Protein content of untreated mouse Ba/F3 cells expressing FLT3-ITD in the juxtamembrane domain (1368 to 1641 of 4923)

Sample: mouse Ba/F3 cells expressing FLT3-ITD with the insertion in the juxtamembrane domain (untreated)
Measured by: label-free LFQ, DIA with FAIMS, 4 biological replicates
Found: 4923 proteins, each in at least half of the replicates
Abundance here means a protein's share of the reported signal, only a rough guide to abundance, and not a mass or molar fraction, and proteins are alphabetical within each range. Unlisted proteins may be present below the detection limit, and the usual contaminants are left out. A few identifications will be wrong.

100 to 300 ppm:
Acap1, Arf-GAP with coiled-coil, ANK repeat and PH domain-containing protein 1 [Q8K2H4]
Agps, Alkyldihydroxyacetonephosphate synthase, peroxisomal [Q8C0I1]
Aimp2, Aminoacyl tRNA synthase complex-interacting multifunctional protein 2 [Q8R010]
Ankfy1, Rabankyrin-5 [Q810B6]
Arfip1, Arfaptin-1 [G5E8V9]
Asl, Argininosuccinate lyase [Q91YI0]
Atp5pf, ATP synthase peripheral stalk subunit F6, mitochondrial [P97450]
Bag2, BAG family molecular chaperone regulator 2 [Q91YN9]
Bcap29, B-cell receptor-associated protein 29 [Q61334]
Chmp4b, Charged multivesicular body protein 4b [Q9D8B3]
Cmas, N-acylneuraminate cytidylyltransferase [Q99KK2]
Cpsf1, Cleavage and polyadenylation specificity factor subunit 1 [Q9EPU4]
Dglucy, D-glutamate cyclase, mitochondrial [Q8BH86]
Dlg1, Disks large homolog 1 [Q811D0]
Dnajc3, DnaJ homolog subfamily C member 3 [Q91YW3]
Epb41, Protein 4.1 [P48193]
Erap1, Endoplasmic reticulum aminopeptidase 1 [Q9EQH2]
Fkbp2, Peptidyl-prolyl cis-trans isomerase FKBP2 [P45878]
Gfpt1, Glutamine--fructose-6-phosphate aminotransferase [isomerizing] 1 [P47856]
Ggh, Gamma-glutamyl hydrolase [Q9Z0L8]
Ints1, Integrator complex subunit 1 [Q6P4S8]
Med12, Mediator of RNA polymerase II transcription subunit 12 [A2AGH6]
Mical1, [F-actin]-monooxygenase MICAL1 [Q8VDP3]
Ndufa9, NADH dehydrogenase [ubiquinone] 1 alpha subcomplex subunit 9, mitochondrial [Q9DC69]
Nedd4l, E3 ubiquitin-protein ligase NEDD4-like [Q8CFI0]
Nup160, Nuclear pore complex protein Nup160 [Q9Z0W3]
Pdlim1, PDZ and LIM domain protein 1 [O70400]
Pnn, Pinin [O35691]
Prkcd, Protein kinase C delta type [P28867]
Psmb3, Proteasome subunit beta type-3 [Q9R1P1]
Ptrh2, Peptidyl-tRNA hydrolase 2, mitochondrial [Q8R2Y8]
Rnf213, E3 ubiquitin-protein ligase RNF213 [E9Q555]
Rpf2, Ribosome production factor 2 homolog [Q9JJ80]
Sart3, Spliceosome associated factor 3, U4/U6 recycling protein [Q9JLI8]
Slc25a1, Tricarboxylate transport protein, mitochondrial [Q8JZU2]
Snx5, Sorting nexin-5 [Q9D8U8]
Tm9sf2, Transmembrane 9 superfamily member 2 [P58021]
Vdac3, Non-selective voltage-gated ion channel VDAC3 [Q60931]
Vwa5a, von Willebrand factor A domain-containing protein 5A [Q99KC8]
Wdfy4, WD repeat- and FYVE domain-containing protein 4 [E9Q2M9]
Wdr26, WD repeat-containing protein 26 [Q8C6G8]

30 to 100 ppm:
Aatf, Protein AATF [Q9JKX4]
Abcc1, Multidrug resistance-associated protein 1 [O35379]
Acaa1a, 3-ketoacyl-CoA thiolase A, peroxisomal [Q921H8]
Acadm, Medium-chain specific acyl-CoA dehydrogenase, mitochondrial [P45952]
Acads, Short-chain specific acyl-CoA dehydrogenase, mitochondrial [Q07417]
Acss2, Acetyl-coenzyme A synthetase, cytoplasmic [Q9QXG4]
Acyp1, Acylphosphatase-1 [P56376]
Adam10, Disintegrin and metalloproteinase domain-containing protein 10 [O35598]
Add3, Gamma-adducin [Q9QYB5]
Adi1, Acireductone dioxygenase [Q99JT9]
Adnp, Activity-dependent neuroprotector homeobox protein [Q9Z103]
Agk, Acylglycerol kinase, mitochondrial [Q9ESW4]
Agl, Glycogen debranching enzyme [F8VPN4]
Ahctf1, Protein ELYS [Q8CJF7]
Ak3, GTP:AMP phosphotransferase AK3, mitochondrial [Q9WTP7]
Aldh16a1, Aldehyde dehydrogenase family 16 member A1 [Q571I9]
Anapc1, Anaphase-promoting complex subunit 1 [P53995]
Anxa11, Annexin A11 [P97384]
Ap3b1, AP-3 complex subunit beta-1 [Q9Z1T1]
Ap3d1, AP-3 complex subunit delta-1 [O54774]
Apeh, Acylamino-acid-releasing enzyme [Q8R146]
Arf6, ADP-ribosylation factor 6 [P62331]
Arid1a, AT-rich interactive domain-containing protein 1A [A2BH40]
Arih1, E3 ubiquitin-protein ligase ARIH1 [Q9Z1K5]
Arl1, ADP-ribosylation factor-like protein 1 [P61211]
Arpc5l, Actin-related protein 2/3 complex subunit 5-like protein [Q9D898]
Asrgl1, Isoaspartyl peptidase/L-asparaginase [Q8C0M9]
Atp5f1d, ATP synthase F(1) complex subunit delta, mitochondrial [Q9D3D9]
Atrx, Transcriptional regulator ATRX [Q61687]
Bcap31, B-cell receptor-associated protein 31 [Q61335]
Bccip, BRCA2 and CDKN1A-interacting protein [Q9CWI3]
Bckdha, 2-oxoisovalerate dehydrogenase subunit alpha, mitochondrial [P50136]
Bin2, Bridging integrator 2 [D3Z6Q9]
Btf3l4, Transcription factor BTF3 homolog 4 [Q9CQH7]
Carm1, Histone-arginine methyltransferase CARM1 [Q9WVG6]
Casp8, Caspase-8 [O89110]
Ccar2, Cell cycle and apoptosis regulator protein 2 [Q8VDP4]
Ccdc25, Coiled-coil domain-containing protein 25 [Q78PG9]
Cd2ap, CD2-associated protein [Q9JLQ0]
Cd47, Leukocyte surface antigen CD47 [Q61735]
Cdc16, Cell division cycle protein 16 homolog [Q8R349]
Celf1, CUGBP Elav-like family member 1 [P28659]
Chd1, Chromodomain-helicase-DNA-binding protein 1 [P40201]
Ciapin1, Anamorsin [Q8WTY4]
Cisd1, CDGSH iron-sulfur domain-containing protein 1 [Q91WS0]
Cks2, Cyclin-dependent kinases regulatory subunit 2 [P56390]
Clpp, ATP-dependent Clp protease proteolytic subunit, mitochondrial [O88696]
Cmtm7, CKLF-like MARVEL transmembrane domain-containing protein 7 [Q9ESD6]
Coro7, Coronin-7 [Q9D2V7]
Cox15, Heme A synthase COX15 [Q8BJ03]
Cox17, Cytochrome c oxidase copper chaperone [P56394]
Csnk2b, Casein kinase II subunit beta [P67871]
Ctcf, Transcriptional repressor CTCF [Q61164]
Ctdp1, RNA polymerase II subunit A C-terminal domain phosphatase [Q7TSG2]
Ctr9, RNA polymerase-associated protein CTR9 homolog [Q62018]
Ctsa, Lysosomal protective protein [P16675]
Cyb5a, Cytochrome b5 [P56395]
Dbnl, Drebrin-like protein [Q62418]
Dcps, m7GpppX diphosphatase [Q9DAR7]
Ddx23, Probable ATP-dependent RNA helicase DDX23 [D3Z0M9]
Ddx24, ATP-dependent RNA helicase DDX24 [Q9ESV0]
Dhx29, ATP-dependent RNA helicase DHX29 [Q6PGC1]
Dis3l2, DIS3-like exonuclease 2 [Q8CI75]
Dlat, Dihydrolipoyllysine-residue acetyltransferase component of pyruvate dehydrogenase complex, mitochondrial [Q8BMF4]
Dnaja3, DnaJ homolog subfamily A member 3, mitochondrial [Q99M87]
Dnajc13, DnaJ heat shock protein family (Hsp40) member C13 [G3X922]
Dnajc2, DnaJ homolog subfamily C member 2 [P54103]
Dnajc9, DnaJ homolog subfamily C member 9 [Q91WN1]
Dnttip2, Deoxynucleotidyltransferase terminal-interacting protein 2 [Q8R2M2]
Dync1i2, Cytoplasmic dynein 1 intermediate chain 2 [O88487]
Dynll1, Dynein light chain 1, cytoplasmic [P63168]
Efl1, Elongation factor-like GTPase 1 [Q8C0D5]
Ehd4, EH domain-containing protein 4 [Q9EQP2]
Eif2b3, Translation initiation factor eIF2B subunit gamma [B1AUN3]
Eif2b4, Translation initiation factor eIF2B subunit delta [Q61749]
Eif4e2, Eukaryotic translation initiation factor 4E type 2 [Q8BMB3]
Emc8, ER membrane protein complex subunit 8 [O70378]
Enah, Protein enabled homolog [Q03173]
Epb41l2, Band 4.1-like protein 2 [O70318]
Epx, Eosinophil peroxidase [P49290]
Erp29, Endoplasmic reticulum resident protein 29 [P57759]
Ethe1, Persulfide dioxygenase ETHE1, mitochondrial [Q9DCM0]
Exosc7, Exosome complex exonuclease RRP42 [Q9D0M0]
Fam3c, Protein FAM3C [Q91VU0]
Fdxr, NADPH:adrenodoxin oxidoreductase, mitochondrial [Q61578]
Flii, Protein flightless-1 homolog [Q9JJ28]
Fndc3a, Fibronectin type-III domain-containing protein 3A [Q8BX90]
Ftsj3, pre-rRNA 2'-O-ribose RNA methyltransferase FTSJ3 [Q9DBE9]
Fxn, Frataxin, mitochondrial [O35943]
Galnt7, N-acetylgalactosaminyltransferase 7 [Q80VA0]
Gapvd1, GTPase-activating protein and VPS9 domain-containing protein 1 [Q6PAR5]
Gatad2b, Transcriptional repressor p66-beta [Q8VHR5]
Gfus, GDP-L-fucose synthase [P23591]
Gnb1, Guanine nucleotide-binding protein G(I)/G(S)/G(T) subunit beta-1 [P62874]
Golgb1, Golgin B1 [E9QAH1]
Gphn, Gephyrin [Q8BUV3]
Gpx1, Glutathione peroxidase 1 [P11352]
Grk2, Beta-adrenergic receptor kinase 1 [Q99MK8]
Hdhd2, Haloacid dehalogenase-like hydrolase domain-containing protein 2 [Q3UGR5]
Hmgb3, High mobility group protein B3 [O54879]
Ilk, Scaffold protein ILK [O55222]
Ipo8, Importin-8 [Q7TMY7]
Isy1, Pre-mRNA-splicing factor ISY1 homolog [Q69ZQ2]
Itgb2, Integrin beta-2 [P11835]
Itpa, Inosine triphosphate pyrophosphatase [Q9D892]
Kif4, Chromosome-associated kinesin KIF4 [P33174]
Kpna1, Importin subunit alpha-5 [Q60960]
Kyat3, Kynurenine--oxoglutarate transaminase 3 [Q71RI9]
Lgals3bp, Galectin-3-binding protein [Q07797]
Lig3, DNA ligase 3 [P97386]
Lsg1, Large subunit GTPase 1 homolog [Q3UM18]
Lsm7, U6 snRNA-associated Sm-like protein LSm7 [Q9CQQ8]
Lypla1, Acyl-protein thioesterase 1 [P97823]
Map2k2, Dual specificity mitogen-activated protein kinase kinase 2 [Q63932]
Mapkapk2, MAP kinase-activated protein kinase 2 [P49138]
Mcu, Calcium uniporter protein, mitochondrial [Q3UMR5]
Mettl26, Methyltransferase-like 26 [Q9DCS2]
Mob1a, MOB kinase activator 1A [Q921Y0]
Mrpl42, Large ribosomal subunit protein mL42 [Q9CPV3]
Mrps22, Small ribosomal subunit protein mS22 [Q9CXW2]
Mrps6, Small ribosomal subunit protein bS6m [P58064]
Mrps9, Small ribosomal subunit protein uS9m [Q9D7N3]
Mtdh, Protein LYRIC [Q80WJ7]
N4bp2, NEDD4-binding protein 2-like 2 [F8VQG7]
Naglu, Alpha-N-acetylglucosaminidase [O88325]
Naxe, NAD(P)H-hydrate epimerase [Q8K4Z3]
Ncaph, Condensin complex subunit 2 [Q8C156]
Ndufa13, NADH dehydrogenase [ubiquinone] 1 alpha subcomplex subunit 13 [Q9ERS2]
Ndufs5, NADH dehydrogenase [ubiquinone] iron-sulfur protein 5 [Q99LY9]
Ndufv3, NADH:ubiquinone oxidoreductase core subunit V3 [Q3U422]
Nfkb2, Nuclear factor NF-kappa-B p100 subunit [Q9WTK5]
Nfs1, Cysteine desulfurase [Q9Z1J3]
Nifk, MKI67 FHA domain-interacting nucleolar phosphoprotein [Q91VE6]
Nmral1, NmrA-like family domain-containing protein 1 [Q8K2T1]
Nol11, Nucleolar protein 11 [Q8BJW5]
Nop16, Nucleolar protein 16 [Q9CPT5]
Npepl1, Probable aminopeptidase NPEPL1 [Q6NSR8]
Nup188, Nucleoporin NUP188 [Q6ZQH8]
Nup54, Nuclear pore complex protein Nup54 [Q8BTS4]
Oga, Protein O-GlcNAcase [Q9EQQ9]
Pam16, Mitochondrial import inner membrane translocase subunit TIM16 [Q9CQV1]
Papola, Poly(A) polymerase alpha [Q61183]
Papss1, Bifunctional 3'-phosphoadenosine 5'-phosphosulfate synthase 1 [Q60967]
Pbdc1, Protein PBDC1 [Q9D0B6]
Pde12, 2',5'-phosphodiesterase 12 [Q3TIU4]
Pdhb, Pyruvate dehydrogenase E1 component subunit beta, mitochondrial [Q9D051]
Pelp1, Proline-, glutamic acid- and leucine-rich protein 1 [Q9DBD5]
Pgm2, Phosphopentomutase [Q7TSV4]
Pgrmc1, Membrane-associated progesterone receptor component 1 [O55022]
Phf5a, PHD finger-like domain-containing protein 5A [P83870]
Pik3cg, Phosphatidylinositol 4,5-bisphosphate 3-kinase catalytic subunit gamma isoform [Q9JHG7]
Plek, Pleckstrin [Q9JHK5]
Plekha2, Pleckstrin homology domain-containing family A member 2 [Q9ERS5]
Plod3, Multifunctional procollagen lysine hydroxylase and glycosyltransferase LH3 [Q9R0E1]
Plpbp, Pyridoxal phosphate homeostasis protein [Q9Z2Y8]
Pola1, DNA polymerase alpha catalytic subunit [P33609]
Pold2, DNA polymerase delta subunit 2 [O35654]
Poldip3, Polymerase delta-interacting protein 3 [Q8BG81]
Polr1a, DNA-directed RNA polymerase I subunit RPA1 [O35134]
Polr1c, DNA-directed RNA polymerases I and III subunit RPAC1 [P52432]
Ppp1r8, Nuclear inhibitor of protein phosphatase 1 [Q8R3G1]
Ppp5c, Serine/threonine-protein phosphatase 5 [Q60676]
Ppp6c, Serine/threonine-protein phosphatase 6 catalytic subunit [Q9CQR6]
Pqbp1, Polyglutamine-binding protein 1 [Q91VJ5]
Prim1, DNA primase small subunit [P20664]
Prpsap1, Phosphoribosyl pyrophosphate synthase-associated protein 1 [Q9D0M1]
Qdpr, Dihydropteridine reductase [Q8BVI4]
Rab18, Ras-related protein Rab-18 [P35293]
Ranbp3, Ran-binding protein 3 [Q9CT10]
Rbm12, RNA-binding protein 12 [Q8R4X3]
Rbm28, RNA-binding protein 28 [Q8CGC6]
Rfc2, Replication factor C subunit 2 [Q9WUK4]
Rif1, Telomere-associated protein RIF1 [Q6PR54]
Riox2, Ribosomal oxygenase 2 [Q8CD15]
Rnaseh2a, Ribonuclease H2 subunit A [Q9CWY8]
Rock1, Rho-associated protein kinase 1 [P70335]
Rpa2, Replication protein A 32 kDa subunit [Q62193]
Rpa3, Replication protein A 14 kDa subunit [Q9CQ71]
Rprd1b, Regulation of nuclear pre-mRNA domain-containing protein 1B [Q9CSU0]
S100a10, Protein S100-A10 [P08207]
Sacm1l, Phosphatidylinositol-3-phosphatase SAC1 [Q9EP69]
Samsn1, SAM domain-containing protein SAMSN-1 [P57725]
Sar1b, Small COPII coat GTPase SAR1B [Q9CQC9]
Scaf8, SR-related and CTD-associated factor 8 [Q6DID3]
Sec23ip, SEC23-interacting protein [Q6NZC7]
Seh1l, Nucleoporin SEH1 [Q8R2U0]
Sel1l, Protein sel-1 homolog 1 [Q9Z2G6]
Sephs1, Selenide, water dikinase 1 [Q8BH69]
Sipa1l1, Signal-induced proliferation-associated 1-like protein 1 [Q8C0T5]
Sltm, SAFB-like transcription modulator [Q8CH25]
Smarcb1, SWI/SNF-related matrix-associated actin-dependent regulator of chromatin subfamily B member 1 [Q9Z0H3]
Snx27, Sorting nexin-27 [Q3UHD6]
Spr, Sepiapterin reductase [Q64105]
Srp9, Signal recognition particle 9 kDa protein [P49962]
Srrm1, Serine/arginine repetitive matrix protein 1 [Q52KI8]
Srsf9, Serine/arginine-rich splicing factor 9 [Q9D0B0]
Ssu72, RNA polymerase II subunit A C-terminal domain phosphatase SSU72 [Q9CY97]
Stat5b, Signal transducer and activator of transcription 5B [P42232]
Strbp, Spermatid perinuclear RNA-binding protein [Q91WM1]
Strn, Striatin [O55106]
Suclg1, Succinate--CoA ligase [ADP/GDP-forming] subunit alpha, mitochondrial [Q9WUM5]
Supt5h, Transcription elongation factor SPT5 [O55201]
Tbcd, Tubulin-specific chaperone D [Q8BYA0]
Thoc1, THO complex subunit 1 [Q8R3N6]
Timm8a1, Mitochondrial import inner membrane translocase subunit Tim8 A [Q9WVA2]
Timm9, Mitochondrial import inner membrane translocase subunit Tim9 [Q9WV98]
Tmem214, Transmembrane protein 214 [Q8BM55]
Trrap, Transformation/transcription domain-associated protein [Q80YV3]
Tsfm, Elongation factor Ts, mitochondrial [Q9CZR8]
Tsr1, Pre-rRNA-processing protein TSR1 homolog [Q5SWD9]
Tubb6, Tubulin beta-6 chain [Q922F4]
Uap1l1, UDP-N-acetylhexosamine pyrophosphorylase-like protein 1 [Q3TW96]
Ubqln1, Ubiquilin-1 [Q8R317]
Ubqln2, Ubiquilin-2 [Q9QZM0]
Ubxn1, UBX domain-containing protein 1 [Q922Y1]
Ufsp2, Ufm1-specific protease 2 [Q99K23]
Ugp2, UTP--glucose-1-phosphate uridylyltransferase [Q91ZJ5]
Uqcrq, Cytochrome b-c1 complex subunit 8 [Q9CQ69]
Urod, Uroporphyrinogen decarboxylase [P70697]
Usp15, Ubiquitin carboxyl-terminal hydrolase 15 [Q8R5H1]
Usp19, Ubiquitin carboxyl-terminal hydrolase 19 [Q3UJD6]
Usp24, Ubiquitin carboxyl-terminal hydrolase 24 [B1AY13]
Utp18, U3 small nucleolar RNA-associated protein 18 homolog [Q5SSI6]
Utp6, U3 small nucleolar RNA-associated protein 6 homolog [Q8VCY6]
Vapb, Vesicle-associated membrane protein-associated protein B [Q9QY76]
Vav1, Proto-oncogene vav [P27870]
Vps13a, Intermembrane lipid transfer protein VPS13A [Q5H8C4]
Vps26b, Vacuolar protein sorting-associated protein 26B [Q8C0E2]
Wbp11, WW domain-binding protein 11 [Q923D5]
Wdr18, WD repeat-containing protein 18 [Q4VBE8]
Xab2, Pre-mRNA-splicing factor SYF1 [Q9DCD2]
Yy1, Transcriptional repressor protein YY1 [Q00899]
Znf638, Zinc finger protein 638 [Q61464]